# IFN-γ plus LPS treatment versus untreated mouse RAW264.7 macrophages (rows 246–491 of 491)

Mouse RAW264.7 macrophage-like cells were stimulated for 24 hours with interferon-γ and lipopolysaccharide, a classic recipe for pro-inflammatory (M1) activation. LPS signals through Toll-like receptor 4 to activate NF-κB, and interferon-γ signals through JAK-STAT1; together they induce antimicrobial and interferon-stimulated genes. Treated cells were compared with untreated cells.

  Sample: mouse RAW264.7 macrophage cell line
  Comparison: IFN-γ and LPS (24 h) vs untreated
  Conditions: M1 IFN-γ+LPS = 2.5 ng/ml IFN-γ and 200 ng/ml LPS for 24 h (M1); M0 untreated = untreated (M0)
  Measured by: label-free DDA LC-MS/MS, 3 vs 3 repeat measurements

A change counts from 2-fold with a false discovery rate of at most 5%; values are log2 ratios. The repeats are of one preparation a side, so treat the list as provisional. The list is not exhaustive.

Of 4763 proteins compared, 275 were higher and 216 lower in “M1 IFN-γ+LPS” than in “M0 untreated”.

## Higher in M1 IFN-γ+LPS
{"gene": "Nrf1", "log2 fold change": "+1.9", "replicates agreeing": "3/3"}
{"gene": "Rnf213", "log2 fold change": "+1.9", "replicates agreeing": "3/3"}
{"gene": "Tyw1", "log2 fold change": "+1.9", "replicates agreeing": "3/3"}
{"gene": "Tnfaip2", "log2 fold change": "+1.8", "replicates agreeing": "3/3"}
{"gene": "Nt5c3a", "log2 fold change": "+1.8", "replicates agreeing": "3/3"}
{"gene": "Calcrl", "log2 fold change": "+1.8", "replicates agreeing": "3/3"}
{"gene": "Snf8", "log2 fold change": "+1.8", "replicates agreeing": "3/3"}
{"gene": "Furin", "log2 fold change": "+1.8", "replicates agreeing": "3/3"}
{"gene": "Sh3bp2", "log2 fold change": "+1.8", "replicates agreeing": "3/3"}
{"gene": "Nfkbia", "log2 fold change": "+1.8", "replicates agreeing": "3/3"}
{"gene": "Kctd8", "log2 fold change": "+1.7", "replicates agreeing": "3/3"}
{"gene": "Slc4a7", "log2 fold change": "+1.7", "replicates agreeing": "3/3"}
{"gene": "Rigi", "log2 fold change": "+1.7", "replicates agreeing": "3/3"}
{"gene": "Malt1", "log2 fold change": "+1.7", "replicates agreeing": "3/3"}
{"gene": "Cebpb", "log2 fold change": "+1.7", "replicates agreeing": "3/3"}
{"gene": "Stat1", "log2 fold change": "+1.7", "replicates agreeing": "3/3"}
{"gene": "Usb1", "log2 fold change": "+1.7", "replicates agreeing": "3/3"}
{"gene": "Sppl2a", "log2 fold change": "+1.7", "replicates agreeing": "3/3"}
{"gene": "Ifitm3", "log2 fold change": "+1.7", "replicates agreeing": "3/3"}
{"gene": "Bst2", "log2 fold change": "+1.7", "replicates agreeing": "3/3"}
{"gene": "Pou2f1", "log2 fold change": "+1.7", "replicates agreeing": "3/3"}
{"gene": "Exosc9", "log2 fold change": "+1.7", "replicates agreeing": "3/3"}
{"gene": "Tapbp", "log2 fold change": "+1.7", "replicates agreeing": "3/3"}
{"gene": "H2-L", "log2 fold change": "+1.6", "replicates agreeing": "3/3"}
{"gene": "Flot1", "log2 fold change": "+1.6", "replicates agreeing": "3/3"}
{"gene": "Mkln1", "log2 fold change": "+1.6", "replicates agreeing": "2/2"}
{"gene": "Reep6", "log2 fold change": "+1.6", "replicates agreeing": "3/3"}
{"gene": "Parp10", "log2 fold change": "+1.6", "replicates agreeing": "3/3"}
{"gene": "Bnip3", "log2 fold change": "+1.6", "replicates agreeing": "3/3"}
{"gene": "Hps3", "log2 fold change": "+1.6", "replicates agreeing": "3/3"}
{"gene": "Mapk8", "log2 fold change": "+1.6", "replicates agreeing": "3/3"}
{"gene": "Armt1", "log2 fold change": "+1.6", "replicates agreeing": "3/3"}
{"gene": "Pkn2", "log2 fold change": "+1.6", "replicates agreeing": "3/3"}
{"gene": "Slc11a2", "log2 fold change": "+1.6", "replicates agreeing": "3/3"}
{"gene": "Plek", "log2 fold change": "+1.6", "replicates agreeing": "3/3"}
{"gene": "Zfand5", "log2 fold change": "+1.6", "replicates agreeing": "3/3"}
{"gene": "B4galt5", "log2 fold change": "+1.6", "replicates agreeing": "3/3"}
{"gene": "Prdx5", "log2 fold change": "+1.6", "replicates agreeing": "3/3"}
{"gene": "Agpat4", "log2 fold change": "+1.6", "replicates agreeing": "3/3"}
{"gene": "Nmi", "log2 fold change": "+1.6", "replicates agreeing": "3/3"}
{"gene": "Dab2", "log2 fold change": "+1.5", "replicates agreeing": "3/3"}
{"gene": "Chmp4b", "log2 fold change": "+1.5", "replicates agreeing": "3/3"}
{"gene": "Cemip2", "log2 fold change": "+1.5", "replicates agreeing": "3/3"}
{"gene": "Acta1", "log2 fold change": "+1.5", "replicates agreeing": "3/3"}
{"gene": "Ikbke", "log2 fold change": "+1.5", "replicates agreeing": "3/3"}
{"gene": "P4ha1", "log2 fold change": "+1.5", "replicates agreeing": "3/3"}
{"gene": "Cd36", "log2 fold change": "+1.5", "replicates agreeing": "3/3"}
{"gene": "Lgals3bp", "log2 fold change": "+1.5", "replicates agreeing": "3/3"}
{"gene": "Dtx3l", "log2 fold change": "+1.5", "replicates agreeing": "3/3"}
{"gene": "Mndal", "log2 fold change": "+1.5", "replicates agreeing": "3/3"}
{"gene": "Tap1", "log2 fold change": "+1.5", "replicates agreeing": "3/3"}
{"gene": "Casp6", "log2 fold change": "+1.5", "replicates agreeing": "3/3"}
{"gene": "Pik3ap1", "log2 fold change": "+1.5", "replicates agreeing": "3/3"}
{"gene": "Oas1a", "log2 fold change": "+1.5", "replicates agreeing": "3/3"}
{"gene": "Mrps28", "log2 fold change": "+1.5", "replicates agreeing": "3/3"}
{"gene": "Asb6", "log2 fold change": "+1.5", "replicates agreeing": "3/3"}
{"gene": "Herc6", "log2 fold change": "+1.5", "replicates agreeing": "3/3"}
{"gene": "Ca13", "log2 fold change": "+1.5", "replicates agreeing": "3/3"}
{"gene": "Lcp2", "log2 fold change": "+1.5", "replicates agreeing": "3/3"}
{"gene": "Hspa4l", "log2 fold change": "+1.5", "replicates agreeing": "3/3"}
{"gene": "Sh3pxd2b", "log2 fold change": "+1.5", "replicates agreeing": "3/3"}
{"gene": "Rab43", "log2 fold change": "+1.5", "replicates agreeing": "3/3"}
{"gene": "Fabp5", "log2 fold change": "+1.5", "replicates agreeing": "3/3"}
{"gene": "Itga5", "log2 fold change": "+1.4", "replicates agreeing": "3/3"}
{"gene": "Mapkapk3", "log2 fold change": "+1.4", "replicates agreeing": "3/3"}
{"gene": "Mrps18c", "log2 fold change": "+1.4", "replicates agreeing": "3/3"}
{"gene": "Slc20a1", "log2 fold change": "+1.4", "replicates agreeing": "3/3"}
{"gene": "Spart", "log2 fold change": "+1.4", "replicates agreeing": "2/2"}
{"gene": "Gys1", "log2 fold change": "+1.4", "replicates agreeing": "3/3"}
{"gene": "Pml", "log2 fold change": "+1.4", "replicates agreeing": "3/3"}
{"gene": "Hmga2", "log2 fold change": "+1.4", "replicates agreeing": "3/3"}
{"gene": "Parp3", "log2 fold change": "+1.4", "replicates agreeing": "3/3"}
{"gene": "Nr3c1", "log2 fold change": "+1.4", "replicates agreeing": "3/3"}
{"gene": "Rhoc", "log2 fold change": "+1.4", "replicates agreeing": "3/3"}
{"gene": "Atp7a", "log2 fold change": "+1.4", "replicates agreeing": "3/3"}
{"gene": "Spryd7", "log2 fold change": "+1.4", "replicates agreeing": "3/3"}
{"gene": "Vps39", "log2 fold change": "+1.4", "replicates agreeing": "3/3"}
{"gene": "Nelfa", "log2 fold change": "+1.4", "replicates agreeing": "3/3"}
{"gene": "Kct2", "log2 fold change": "+1.4", "replicates agreeing": "3/3"}
{"gene": "Fcer1g", "log2 fold change": "+1.4", "replicates agreeing": "3/3"}
{"gene": "Cstb", "log2 fold change": "+1.4", "replicates agreeing": "3/3"}
{"gene": "Cfp", "log2 fold change": "+1.4", "replicates agreeing": "3/3"}
{"gene": "Nom1", "log2 fold change": "+1.4", "replicates agreeing": "3/3"}
{"gene": "Rsbn1", "log2 fold change": "+1.3", "replicates agreeing": "3/3"}
{"gene": "Myadm", "log2 fold change": "+1.3", "replicates agreeing": "3/3"}
{"gene": "Map2k4", "log2 fold change": "+1.3", "replicates agreeing": "3/3"}
{"gene": "Ldlr", "log2 fold change": "+1.3", "replicates agreeing": "3/3"}
{"gene": "Sphk2", "log2 fold change": "+1.3", "replicates agreeing": "3/3"}
{"gene": "Pklr", "log2 fold change": "+1.3", "replicates agreeing": "3/3"}
{"gene": "Klc4", "log2 fold change": "+1.3", "replicates agreeing": "3/3"}
{"gene": "Urod", "log2 fold change": "+1.3", "replicates agreeing": "3/3"}
{"gene": "Cnp", "log2 fold change": "+1.3", "replicates agreeing": "3/3"}
{"gene": "Tap2", "log2 fold change": "+1.3", "replicates agreeing": "3/3"}
{"gene": "Npc2", "log2 fold change": "+1.3", "replicates agreeing": "3/3"}
{"gene": "Pik3c2a", "log2 fold change": "+1.3", "replicates agreeing": "3/3"}
{"gene": "Tmem106a", "log2 fold change": "+1.3", "replicates agreeing": "3/3"}
{"gene": "Lclat1", "log2 fold change": "+1.3", "replicates agreeing": "3/3"}
{"gene": "Itm2b", "log2 fold change": "+1.3", "replicates agreeing": "3/3"}
{"gene": "Slc16a3", "log2 fold change": "+1.2", "replicates agreeing": "3/3"}
{"gene": "Adar", "log2 fold change": "+1.2", "replicates agreeing": "3/3"}
{"gene": "Zc3h13", "log2 fold change": "+1.2", "replicates agreeing": "3/3"}
{"gene": "Tgtp2", "log2 fold change": "+1.2", "replicates agreeing": "3/3"}
{"gene": "Dlgap4", "log2 fold change": "+1.2", "replicates agreeing": "3/3"}
{"gene": "Lztfl1", "log2 fold change": "+1.2", "replicates agreeing": "3/3"}
{"gene": "Creld2", "log2 fold change": "+1.2", "replicates agreeing": "3/3"}
{"gene": "Slc39a14", "log2 fold change": "+1.2", "replicates agreeing": "3/3"}
{"gene": "Flnb", "log2 fold change": "+1.2", "replicates agreeing": "3/3"}
{"gene": "Eif2ak2", "log2 fold change": "+1.2", "replicates agreeing": "3/3"}
{"gene": "Slain2", "log2 fold change": "+1.2", "replicates agreeing": "3/3"}
{"gene": "Actbl2", "log2 fold change": "+1.2", "replicates agreeing": "3/3"}
{"gene": "Trip12", "log2 fold change": "+1.2", "replicates agreeing": "3/3"}
{"gene": "B2m", "log2 fold change": "+1.2", "replicates agreeing": "3/3"}
{"gene": "Hck", "log2 fold change": "+1.2", "replicates agreeing": "3/3"}
{"gene": "Ercc6l", "log2 fold change": "+1.1", "replicates agreeing": "3/3"}
{"gene": "Vps25", "log2 fold change": "+1.1", "replicates agreeing": "3/3"}
{"gene": "Sh3gl1", "log2 fold change": "+1.1", "replicates agreeing": "3/3"}
{"gene": "Fcgr2", "log2 fold change": "+1.1", "replicates agreeing": "3/3"}
{"gene": "Erlin1", "log2 fold change": "+1.1", "replicates agreeing": "3/3"}
{"gene": "Lrrfip2", "log2 fold change": "+1.1", "replicates agreeing": "3/3"}
{"gene": "Parp9", "log2 fold change": "+1.1", "replicates agreeing": "3/3"}
{"gene": "Anxa7", "log2 fold change": "+1.1", "replicates agreeing": "3/3"}
{"gene": "Actb", "log2 fold change": "+1.1", "replicates agreeing": "3/3"}
{"gene": "Sod2", "log2 fold change": "+1.1", "replicates agreeing": "3/3"}
{"gene": "Slc12a9", "log2 fold change": "+1.1", "replicates agreeing": "3/3"}
{"gene": "Prorsd1", "log2 fold change": "+1.1", "replicates agreeing": "3/3"}
{"gene": "Samhd1", "log2 fold change": "+1.1", "replicates agreeing": "3/3"}
{"gene": "Eps8", "log2 fold change": "+1.1", "replicates agreeing": "3/3"}
{"gene": "Tcf25", "log2 fold change": "+1.1", "replicates agreeing": "3/3"}
{"gene": "Por", "log2 fold change": "+1.1", "replicates agreeing": "3/3"}
{"gene": "Clec4d", "log2 fold change": "+1.1", "replicates agreeing": "3/3"}
{"gene": "Tdrd7", "log2 fold change": "+1.1", "replicates agreeing": "3/3"}
{"gene": "Ehd1", "log2 fold change": "+1.1", "replicates agreeing": "3/3"}
{"gene": "Etv6", "log2 fold change": "+1.1", "replicates agreeing": "3/3"}
{"gene": "Aak1", "log2 fold change": "+1.1", "replicates agreeing": "3/3"}
{"gene": "Tpd52", "log2 fold change": "+1.1", "replicates agreeing": "3/3"}
{"gene": "Cox17", "log2 fold change": "+1.0", "replicates agreeing": "3/3"}
{"gene": "Snap29", "log2 fold change": "+1.0", "replicates agreeing": "3/3"}
{"gene": "Map1lc3b", "log2 fold change": "+1.0", "replicates agreeing": "3/3"}
{"gene": "Rbms1", "log2 fold change": "+1.0", "replicates agreeing": "3/3"}
{"gene": "Flcn", "log2 fold change": "+1.0", "replicates agreeing": "2/2"}
{"gene": "Cd44", "log2 fold change": "+1.0", "replicates agreeing": "3/3"}
{"gene": "Lasp1", "log2 fold change": "+1.0", "replicates agreeing": "3/3"}
{"gene": "Traf1", "log2 fold change": "+1.0", "replicates agreeing": "3/3"}
{"gene": "Rabgef1", "log2 fold change": "+1.0", "replicates agreeing": "3/3"}
{"gene": "Txndc9", "log2 fold change": "+1.0", "replicates agreeing": "3/3"}
{"gene": "Naa35", "log2 fold change": "+1.0", "replicates agreeing": "3/3"}
{"gene": "Mcl1", "log2 fold change": "+1.0", "replicates agreeing": "3/3"}
{"gene": "Tor1aip1", "log2 fold change": "+1.0", "replicates agreeing": "3/3"}

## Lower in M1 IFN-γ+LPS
{"gene name": "Foxred1", "log2 fold change": -1.4, "replicates agreeing": "3/3"}
{"gene name": "Tank", "log2 fold change": -1.4, "replicates agreeing": "3/3"}
{"gene name": "Kifc1", "log2 fold change": -1.4, "replicates agreeing": "3/3"}
{"gene name": "Ndufs2", "log2 fold change": -1.4, "replicates agreeing": "3/3"}
{"gene name": "Mmtag2", "log2 fold change": -1.4, "replicates agreeing": "3/3"}
{"gene name": "Ctss", "log2 fold change": -1.4, "replicates agreeing": "3/3"}
{"gene name": "Slc12a6", "log2 fold change": -1.4, "replicates agreeing": "2/2"}
{"gene name": "Ccnb1", "log2 fold change": -1.4, "replicates agreeing": "2/2"}
{"gene name": "Cisd3", "log2 fold change": -1.4, "replicates agreeing": "3/3"}
{"gene name": "Exosc7", "log2 fold change": -1.4, "replicates agreeing": "3/3"}
{"gene name": "Fibp", "log2 fold change": -1.3, "replicates agreeing": "2/2"}
{"gene name": "Pdcd4", "log2 fold change": -1.3, "replicates agreeing": "3/3"}
{"gene name": "Frmd8", "log2 fold change": -1.3, "replicates agreeing": "3/3"}
{"gene name": "Aldh6a1", "log2 fold change": -1.3, "replicates agreeing": "3/3"}
{"gene name": "Pla2g15", "log2 fold change": -1.3, "replicates agreeing": "3/3"}
{"gene name": "Ndufa12", "log2 fold change": -1.3, "replicates agreeing": "3/3"}
{"gene name": "Nedd1", "log2 fold change": -1.3, "replicates agreeing": "3/3"}
{"gene name": "B4galnt1", "log2 fold change": -1.3, "replicates agreeing": "3/3"}
{"gene name": "Ranbp9", "log2 fold change": -1.3, "replicates agreeing": "3/3"}
{"gene name": "Cdc16", "log2 fold change": -1.3, "replicates agreeing": "3/3"}
{"gene name": "Cd81", "log2 fold change": -1.3, "replicates agreeing": "3/3"}
{"gene name": "Gtf3c2", "log2 fold change": -1.3, "replicates agreeing": "3/3"}
{"gene name": "Exoc3", "log2 fold change": -1.3, "replicates agreeing": "3/3"}
{"gene name": "Ppic", "log2 fold change": -1.3, "replicates agreeing": "3/3"}
{"gene name": "Ube2r2", "log2 fold change": -1.3, "replicates agreeing": "3/3"}
{"gene name": "Adam17", "log2 fold change": -1.2, "replicates agreeing": "3/3"}
{"gene name": "Dph6", "log2 fold change": -1.2, "replicates agreeing": "3/3"}
{"gene name": "Babam1", "log2 fold change": -1.2, "replicates agreeing": "3/3"}
{"gene name": "Ctps2", "log2 fold change": -1.2, "replicates agreeing": "3/3"}
{"gene name": "Ndufs1", "log2 fold change": -1.2, "replicates agreeing": "3/3"}
{"gene name": "Ddx51", "log2 fold change": -1.2, "replicates agreeing": "3/3"}
{"gene name": "Ppp3ca", "log2 fold change": -1.2, "replicates agreeing": "3/3"}
{"gene name": "Srbd1", "log2 fold change": -1.2, "replicates agreeing": "3/3"}
{"gene name": "Bysl", "log2 fold change": -1.2, "replicates agreeing": "3/3"}
{"gene name": "Parp4", "log2 fold change": -1.2, "replicates agreeing": "3/3"}
{"gene name": "Wdhd1", "log2 fold change": -1.2, "replicates agreeing": "3/3"}
{"gene name": "Dnase2", "log2 fold change": -1.2, "replicates agreeing": "3/3"}
{"gene name": "Comt", "log2 fold change": -1.2, "replicates agreeing": "3/3"}
{"gene name": "Coq3", "log2 fold change": -1.2, "replicates agreeing": "2/2"}
{"gene name": "Smpdl3a", "log2 fold change": -1.2, "replicates agreeing": "3/3"}
{"gene name": "Smpd4", "log2 fold change": -1.2, "replicates agreeing": "3/3"}
{"gene name": "Prim1", "log2 fold change": -1.2, "replicates agreeing": "3/3"}
{"gene name": "Manba", "log2 fold change": -1.2, "replicates agreeing": "3/3"}
{"gene name": "Akr1c13", "log2 fold change": -1.2, "replicates agreeing": "3/3"}
{"gene name": "Coq5", "log2 fold change": -1.2, "replicates agreeing": "3/3"}
{"gene name": "Cst3", "log2 fold change": -1.2, "replicates agreeing": "3/3"}
{"gene name": "Rnaset2a", "log2 fold change": -1.2, "replicates agreeing": "2/2"}
{"gene name": "Anln", "log2 fold change": -1.2, "replicates agreeing": "3/3"}
{"gene name": "Dip2b", "log2 fold change": -1.2, "replicates agreeing": "3/3"}
{"gene name": "Dtd2", "log2 fold change": -1.2, "replicates agreeing": "3/3"}
{"gene name": "Ipo8", "log2 fold change": -1.2, "replicates agreeing": "3/3"}
{"gene name": "Dhrs4", "log2 fold change": -1.2, "replicates agreeing": "3/3"}
{"gene name": "Tbcc", "log2 fold change": -1.1, "replicates agreeing": "3/3"}
{"gene name": "Ndufv1", "log2 fold change": -1.1, "replicates agreeing": "3/3"}
{"gene name": "Renbp", "log2 fold change": -1.1, "replicates agreeing": "3/3"}
{"gene name": "Top2a", "log2 fold change": -1.1, "replicates agreeing": "3/3"}
{"gene name": "Lrrc20", "log2 fold change": -1.1, "replicates agreeing": "3/3"}
{"gene name": "Ly9", "log2 fold change": -1.1, "replicates agreeing": "3/3"}
{"gene name": "Lrp1", "log2 fold change": -1.1, "replicates agreeing": "3/3"}
{"gene name": "Polr3k", "log2 fold change": -1.1, "replicates agreeing": "3/3"}
{"gene name": "Pbk", "log2 fold change": -1.1, "replicates agreeing": "3/3"}
{"gene name": "Slc1a4", "log2 fold change": -1.1, "replicates agreeing": "3/3"}
{"gene name": "Mepce", "log2 fold change": -1.1, "replicates agreeing": "3/3"}
{"gene name": "Polb", "log2 fold change": -1.1, "replicates agreeing": "3/3"}
{"gene name": "Cd82", "log2 fold change": -1.1, "replicates agreeing": "3/3"}
{"gene name": "Sdad1", "log2 fold change": -1.1, "replicates agreeing": "3/3"}
{"gene name": "Kif11", "log2 fold change": -1.1, "replicates agreeing": "3/3"}
{"gene name": "Ctcf", "log2 fold change": -1.1, "replicates agreeing": "3/3"}
{"gene name": "Bcl7b", "log2 fold change": -1.1, "replicates agreeing": "2/2"}
{"gene name": "Rictor", "log2 fold change": -1.1, "replicates agreeing": "3/3"}
{"gene name": "Ano6", "log2 fold change": -1.1, "replicates agreeing": "3/3"}
{"gene name": "Gstp1", "log2 fold change": -1.1, "replicates agreeing": "3/3"}
{"gene name": "Pold1", "log2 fold change": -1.1, "replicates agreeing": "3/3"}
{"gene name": "Nln", "log2 fold change": -1.1, "replicates agreeing": "3/3"}
{"gene name": "Cirbp", "log2 fold change": -1.1, "replicates agreeing": "3/3"}
{"gene name": "Nbn", "log2 fold change": -1.1, "replicates agreeing": "3/3"}
{"gene name": "Gtf2i", "log2 fold change": -1.1, "replicates agreeing": "3/3"}
{"gene name": "Ifi30", "log2 fold change": -1.1, "replicates agreeing": "3/3"}
{"gene name": "Slc5a3", "log2 fold change": -1.1, "replicates agreeing": "3/3"}
{"gene name": "Slc44a1", "log2 fold change": -1.0, "replicates agreeing": "3/3"}
{"gene name": "Abcd1", "log2 fold change": -1.0, "replicates agreeing": "3/3"}
{"gene name": "Fech", "log2 fold change": -1.0, "replicates agreeing": "3/3"}
{"gene name": "Dcaf5", "log2 fold change": -1.0, "replicates agreeing": "3/3"}
{"gene name": "Alox5", "log2 fold change": -1.0, "replicates agreeing": "3/3"}
{"gene name": "Tubgcp3", "log2 fold change": -1.0, "replicates agreeing": "3/3"}
{"gene name": "Riok2", "log2 fold change": -1.0, "replicates agreeing": "3/3"}
{"gene name": "Gtf2h2", "log2 fold change": -1.0, "replicates agreeing": "3/3"}
{"gene name": "Elp3", "log2 fold change": -1.0, "replicates agreeing": "3/3"}
{"gene name": "Ccnd1", "log2 fold change": -1.0, "replicates agreeing": "3/3"}
{"gene name": "Lyz2", "log2 fold change": -1.0, "replicates agreeing": "3/3"}
{"gene name": "Fbxo4", "log2 fold change": -1.0, "replicates agreeing": "2/2"}
{"gene name": "FRRS1", "log2 fold change": -1.0, "replicates agreeing": "3/3"}
{"gene name": "Gins2", "log2 fold change": -1.0, "replicates agreeing": "3/3"}
{"gene name": "Adi1", "log2 fold change": -1.0, "replicates agreeing": "3/3"}
{"gene name": "Ints3", "log2 fold change": -1.0, "replicates agreeing": "3/3"}
{"gene name": "Dnmt1", "log2 fold change": -1.0, "replicates agreeing": "3/3"}
{"gene name": "Ndufaf4", "log2 fold change": -1.0, "replicates agreeing": "3/3"}
{"gene name": "Q8K039", "log2 fold change": -1.0, "replicates agreeing": "3/3"}